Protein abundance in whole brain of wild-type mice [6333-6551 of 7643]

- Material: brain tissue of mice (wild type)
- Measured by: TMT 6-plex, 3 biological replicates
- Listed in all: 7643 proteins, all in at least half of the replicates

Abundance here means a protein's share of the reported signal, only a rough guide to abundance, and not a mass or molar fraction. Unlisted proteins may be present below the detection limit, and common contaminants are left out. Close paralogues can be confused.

| gene name | protein | share (ppm) |
| --- | --- | --- |
| Asphd1 | Aspartate beta-hydroxylase domain-containing protein 1 | 9.4 |
| Rgs19 | Regulator of G-protein-signaling 19 | 9.4 |
| Cwc27 | Spliceosome-associated protein CWC27 homolog | 9.4 |
| Ccdc28a | Protein Ccdc28a | 9.4 |
| Fbxo9 | F-box only protein 9 | 9.4 |
| Pak4 | Serine/threonine-protein kinase PAK 4 | 9.4 |
| Traf7 | E3 ubiquitin-protein ligase TRAF7 | 9.4 |
| Nwd1 | NACHT domain- and WD repeat-containing protein 1 | 9.4 |
| Uhrf2 | E3 ubiquitin-protein ligase UHRF2 | 9.4 |
| Morc3 | MORC family CW-type zinc finger protein 3 | 9.4 |
| Wsb2 | WD repeat and SOCS box-containing protein 2 | 9.4 |
| Pgghg | Protein-glucosylgalactosylhydroxylysine glucosidase | 9.4 |
| Tmem186 | Transmembrane protein 186 | 9.4 |
| Coil | Coilin | 9.4 |
| Ap4e1 | AP-4 complex subunit epsilon-1 | 9.4 |
| Man1a1 | Mannosyl-oligosaccharide 1,2-alpha-mannosidase IA | 9.4 |
| Dguok | Deoxyguanosine kinase, mitochondrial | 9.4 |
| Rgma | Repulsive guidance molecule A | 9.4 |
| Clptm1l | Lipid scramblase CLPTM1L | 9.3 |
| Kctd17 | MCG13350, isoform CRA_b | 9.3 |
| Ei24 | Etoposide-induced protein 2.4 | 9.3 |
| Bloc1s2 | Biogenesis of lysosome-related organelles complex 1 subunit 2 | 9.3 |
| Camkmt | Calmodulin-lysine N-methyltransferase | 9.3 |
| Zng1 | Zinc-regulated GTPase metalloprotein activator 1 | 9.3 |
| Trpc3 | Short transient receptor potential channel 3 | 9.3 |
| Armcx2 | Armadillo repeat-containing X-linked protein 2 | 9.3 |
| Neu1 | Neuraminidase 1, isoform CRA_a | 9.3 |
| Tasp1 | Threonine aspartase 1 | 9.2 |
| Pip4p2 | Type 2 phosphatidylinositol 4,5-bisphosphate 4-phosphatase | 9.2 |
| Unc79 | Protein unc-79 homolog | 9.2 |
| Ypel5 | Protein yippee-like 5 | 9.2 |
| Gm11214 | Uncharacterized protein | 9.2 |
| Ftsj3 | pre-rRNA 2'-O-ribose RNA methyltransferase FTSJ3 | 9.2 |
| Fgf1 | Fibroblast growth factor 1 | 9.2 |
| Arl13b | ADP-ribosylation factor-like protein 13B | 9.2 |
| Acsm4 | Acyl-coenzyme A synthetase ACSM4, mitochondrial | 9.2 |
| Lamc3 | Laminin subunit gamma-3 | 9.2 |
| Nek1 | Nek1 protein | 9.2 |
| Pus1 | tRNA pseudouridine synthase | 9.2 |
| Icam2 | Intercellular adhesion molecule 2 | 9.2 |
| Osbpl5 | Oxysterol-binding protein | 9.2 |
| Jpt1 | Jupiter microtubule associated homolog 1 | 9.2 |
| Lipa | Lipase | 9.2 |
| Cetn3 | Centrin-3 | 9.2 |
| Pgk2 | Phosphoglycerate kinase 2 | 9.1 |
| Cacul1 | CDK2-associated and cullin domain-containing protein 1 | 9.1 |
| Bop1 | Ribosome biogenesis protein BOP1 | 9.1 |
| Csnk1d | Casein kinase I isoform delta | 9.1 |
| Mob1b | MOB kinase activator 1B | 9.1 |
| Natd1 | Protein NATD1 | 9.1 |
| Zfyve28 | Lateral signaling target protein 2 homolog | 9.1 |
| Slc41a3 | Solute carrier family 41 member 3 | 9.1 |
| Qtrt1 | Queuine tRNA-ribosyltransferase catalytic subunit 1 | 9.1 |
| Kdm2a | F-box and leucine-rich repeat protein 11 | 9.1 |
| Ip6k1 | MKIAA0263 protein | 9.1 |
| Diablo | Diablo IAP-binding mitochondrial protein | 9.1 |
| Prpf18 | Pre-mRNA-splicing factor 18 | 9.1 |
| Cbln1 | Cbln1 protein | 9 |
| Nsun4 | 5-cytosine rRNA methyltransferase NSUN4 | 9 |
| Cd1d1 | Antigen-presenting glycoprotein CD1d1 | 9 |
| Phc3 | Polyhomeotic-like protein 3 | 9 |
| Cnot7 | Putative uncharacterized protein | 9 |
| Pkia | cAMP-dependent protein kinase inhibitor alpha | 9 |
| Vps26c | Vacuolar protein sorting-associated protein 26C | 9 |
| Trim67 | Tripartite motif-containing protein 67 | 9 |
| Sirt1 | Sir2alpha | 9 |
| 2010204K13Rik | CIP7 | 9 |
| Serpina6 | Corticosteroid-binding globulin | 9 |
| Alox5ap | Arachidonate 5-lipoxygenase-activating protein | 9 |
| Xkr7 | XK-related protein 7 | 9 |
| Yrdc | Threonylcarbamoyl-AMP synthase | 9 |
| Tmem63a | Mechanosensitive cation channel TMEM63A | 9 |
| Rhbdf1 | Inactive rhomboid protein 1 | 9 |
| Rhpn2 | Rhpn2 protein | 9 |
| Ttc38 | Tetratricopeptide repeat protein 38 | 9 |
| Tstd3 | Thiosulfate sulfurtransferase/rhodanese-like domain-containing protein 3 | 9 |
| Syt10 | Synaptotagmin-10 | 9 |
| Wbscr22 | Williams Beuren syndrome chromosome region 22 | 9 |
| mKIAA0705 | MKIAA0705 protein | 8.9 |
| Cbfb | Core-binding factor subunit beta | 8.9 |
| Per1 | MKIAA0482 protein | 8.9 |
| Crabp2 | Cellular retinoic acid-binding protein 2 | 8.9 |
| C78339 | Protein C78339 | 8.9 |
| Mphosph10 | U3 small nucleolar ribonucleoprotein protein MPP10 | 8.9 |
| Fmo1 | Flavin-containing monooxygenase 1 | 8.9 |
| Mau2 | MAU2 chromatid cohesion factor homolog | 8.9 |
| Prkrip1 | PRKR-interacting protein 1 | 8.9 |
| Hif1an | Hypoxia-inducible factor 1-alpha inhibitor | 8.9 |
| Uxs1 | UDP-glucuronic acid decarboxylase 1 | 8.9 |
| Rsrp1 | Arginine/serine-rich protein 1 | 8.8 |
| Lrfn4 | Leucine-rich repeat and fibronectin type-III domain-containing protein 4 | 8.8 |
| Slc25a33 | Solute carrier family 25 member 33 | 8.8 |
| Q3UE11 | Procollagen-lysine,2-oxoglutarate 5-dioxygenase 1 | 8.8 |
| Gvin1 | Interferon-induced very large GTPase 1 | 8.8 |
| Spata5 | Spata5 protein | 8.8 |
| Cnnm4 | Metal transporter CNNM4 | 8.8 |
| Rpgr | X-linked retinitis pigmentosa GTPase regulator | 8.8 |
| Rfc5 | Putative uncharacterized protein | 8.8 |
| Ptcd1 | Putative uncharacterized protein | 8.8 |
| Isg20l2 | Interferon-stimulated 20 kDa exonuclease-like 2 | 8.8 |
| Tasor | Protein TASOR | 8.8 |
| Fam92a | Protein FAM92A1 | 8.8 |
| Chml | Rab proteins geranylgeranyltransferase component A 2 | 8.8 |
| Prdm2 | Protein Prdm2 | 8.7 |
| Ankrd40 | Ankyrin repeat domain-containing protein 40 | 8.7 |
| Mmp17 | Matrix metalloproteinase-17 | 8.7 |
| Nsg2 | Neuron specific gene family member 2, isoform CRA_a | 8.7 |
| Ttc33 | Tetratricopeptide repeat protein 33 | 8.7 |
| Tap2 | Transporter 2 ATP-binding cassette sub-family B | 8.7 |
| Srrm3 | Serine/arginine repetitive matrix protein 3 | 8.7 |
| Thbs4 | Thrombospondin 4 | 8.7 |
| Kdm6a | Lysine-specific demethylase 6A | 8.7 |
| Ankhd1 | Protein Ankhd1 | 8.7 |
| Tspyl1 | Testis-specific Y-encoded-like protein 1 | 8.7 |
| Sez6 | Seizure protein 6 | 8.7 |
| Tmem181b-ps | Predicted gene, 547127 | 8.7 |
| Fcer1g | High affinity immunoglobulin epsilon receptor subunit gamma | 8.7 |
| Prkcq | Protein kinase C theta type | 8.7 |
| Gtf2h3 | General transcription factor IIH, polypeptide 3 | 8.7 |
| Ext2 | Putative uncharacterized protein | 8.6 |
| Dgcr14 | Expressed sequence 2 embryonic lethal, isoform CRA_a | 8.6 |
| Meak7 | MTOR-associated protein MEAK7 | 8.6 |
| Arhgap27 | Rho GTPase-activating protein 27 | 8.6 |
| Med8 | Mediator of RNA polymerase II transcription subunit 8 | 8.6 |
| Bud13 | BUD13 homolog | 8.6 |
| Kcnip1 | A-type potassium channel modulatory protein KCNIP1 | 8.6 |
| Sppl2a | Signal peptide peptidase-like 2A | 8.6 |
| Gpatch1 | G patch domain-containing protein 1 | 8.6 |
| Ptgr1 | Ltb4dh protein | 8.6 |
| Mroh1 | Maestro heat-like repeat-containing protein family member 1 | 8.6 |
| Csf1r | Colony stimulating factor 1 receptor | 8.6 |
| Flrt1 | Leucine-rich repeat transmembrane protein FLRT1 | 8.6 |
| Unc5d | Netrin receptor UNC5D | 8.6 |
| Trim35 | E3 ubiquitin-protein ligase TRIM35 | 8.6 |
| Fggy | FGGY carbohydrate kinase domain-containing protein | 8.6 |
| Nrip3 | Nrip3 protein | 8.6 |
| Asb13 | Ankyrin repeat and SOCS box protein 13 | 8.6 |
| Med10 | Mediator of RNA polymerase II transcription subunit 10 | 8.6 |
| Dlc1 | Deleted in liver cancer 1 | 8.6 |
| Snx8 | Sorting nexin-8 | 8.6 |
| Taf5 | Transcription initiation factor TFIID subunit 5 | 8.6 |
| Faxc | Failed axon connections homolog | 8.5 |
| Acbd7 | Acyl-CoA-binding domain-containing protein 7 | 8.5 |
| Mpv17 | Protein Mpv17 | 8.5 |
| Lrp4 | Low-density lipoprotein receptor-related protein 4 | 8.5 |
| Ndufaf6 | NADH dehydrogenase (ubiquinone) complex I, assembly factor 6 | 8.5 |
| Utp14a | Putative uncharacterized protein | 8.5 |
| Samd8 | Sphingomyelin synthase-related protein 1 | 8.5 |
| Kctd3 | BTB/POZ domain-containing protein KCTD3 | 8.5 |
| Txndc17 | Thioredoxin domain-containing protein 17 | 8.5 |
| Brms1l | Breast cancer metastasis-suppressor 1-like protein | 8.5 |
| Rfc4 | Replication factor C subunit 4 | 8.5 |
| Vstm2l | V-set and transmembrane domain-containing protein 2-like protein | 8.4 |
| Nras | Nras protein | 8.4 |
| Crlf3 | Cytokine receptor-like factor 3 | 8.4 |
| Cdk2ap1 | Cyclin-dependent kinase 2-associated protein 1 | 8.4 |
| Med14 | Mediator of RNA polymerase II transcription subunit 14 | 8.4 |
| Ciz1 | CDKN1A interacting zinc finger protein 1 | 8.4 |
| Pm20d2 | Xaa-Arg dipeptidase | 8.4 |
| Ptprr | Protein tyrosine phosphatase, receptor type, R | 8.4 |
| Lyar | Cell growth-regulating nucleolar protein | 8.4 |
| Cdh7 | Cadherin 7, type 2 | 8.4 |
| Gtf2h2 | General transcription factor II H, polypeptide 2, isoform CRA_a | 8.4 |
| Zfp532 | Zinc finger protein 532 | 8.4 |
| Ppp1r3g | Protein phosphatase 1 regulatory subunit 3G | 8.4 |
| Vkorc1l1 | Vitamin K epoxide reductase complex subunit 1-like protein 1 | 8.4 |
| Uri1 | Unconventional prefoldin RPB5 interactor | 8.3 |
| Tgfb1i1 | Transforming growth factor beta-1-induced transcript 1 protein | 8.3 |
| Rxrb | Retinoid X receptor beta | 8.3 |
| Setd2 | Histone-lysine N-methyltransferase SETD2 | 8.3 |
| Fam76a | Protein FAM76A | 8.3 |
| Lage3 | EKC/KEOPS complex subunit Lage3 | 8.3 |
| Tap1 | Transporter 1 ATP-binding cassette sub-family B | 8.3 |
| Q6WG34 | Glucose 6-phosphate transporter | 8.3 |
| Hdac9 | Histone deacetylase 9 | 8.3 |
| Synj2 | Synaptojanin-2 | 8.3 |
| Poc5 | Centrosomal protein POC5 | 8.3 |
| Srsf9 | Serine/arginine-rich splicing factor 9 | 8.3 |
| Pon3 | Serum paraoxonase/lactonase 3 | 8.3 |
| Hltf | Helicase-like transcription factor | 8.3 |
| Ddx52 | Probable ATP-dependent RNA helicase DDX52 | 8.3 |
| Rgl2 | Ral guanine nucleotide dissociation stimulator-like 2 | 8.2 |
| Chsy3 | Chondroitin sulfate synthase 3 | 8.2 |
| Fbxo42 | Putative uncharacterized protein | 8.2 |
| Ppp2r2b | Serine/threonine-protein phosphatase 2A 55 kDa regulatory subunit B beta isoform | 8.2 |
| Eif2ak2 | Interferon-induced, double-stranded RNA-activated protein kinase | 8.2 |
| Tmem205 | Transmembrane protein 205 | 8.2 |
| Kpna2 | Importin subunit alpha | 8.2 |
| Mrc2 | Mannose receptor, C type 2 | 8.2 |
| Itpr3 | Inositol 1,4,5-trisphosphate-gated calcium channel ITPR3 | 8.2 |
| Mfsd1 | Lysosomal dipeptide transporter MFSD1 | 8.2 |
| Ccdc167 | Coiled-coil domain-containing protein 167 | 8.2 |
| Inip | SOSS complex subunit C | 8.2 |
| Commd1 | COMM domain containing 1, isoform CRA_b | 8.2 |
| Cdip1 | Cell death-inducing p53-target protein 1 | 8.2 |
| Fbxo31 | F-box only protein 31 | 8.1 |
| Nrsn1 | Neurensin-1 | 8.1 |
| Fam219a | 2310028H24Rik protein | 8.1 |
| Spry2 | Sprouty homolog 2 (Drosophila) | 8.1 |
| Rasa4 | Ras GTPase-activating protein 4 | 8.1 |
| Dusp22 | Dual specificity protein phosphatase 22 | 8.1 |
| Zfp651 | Protein Zfp651 | 8.1 |
| Ift56 | Intraflagellar transport protein 56 | 8.1 |
| Tmem192 | Transmembrane protein 192 | 8.1 |
| Sox5 | SRY-box containing gene 5, isoform CRA_b | 8.1 |
| Cerk | Ceramide kinase | 8.1 |
| Prkdc | DNA-dependent protein kinase catalytic subunit | 8.1 |
| Galm | Aldose 1-epimerase | 8.1 |
| Urm1 | Ubiquitin-related modifier 1 | 8.1 |
| Grwd1 | Glutamate-rich WD repeat-containing protein 1 | 8.1 |
| Arhgap6 | Rho GTPase-activating protein 6 | 8 |
| Rnf41 | E3 ubiquitin-protein ligase NRDP1 | 8 |
| Senp8 | Putative uncharacterized protein | 8 |
| Nkiras2 | NF-kappa-B inhibitor-interacting Ras-like protein 2 | 8 |
| Mindy3 | Ubiquitin carboxyl-terminal hydrolase MINDY-3 | 8 |
| Tmem200c | Protein Tmem200c | 8 |
| Gpr108 | Protein GPR108 | 8 |
| Triap1 | TP53-regulated inhibitor of apoptosis 1 | 8 |
| Tmem38b | Trimeric intracellular cation channel type B | 8 |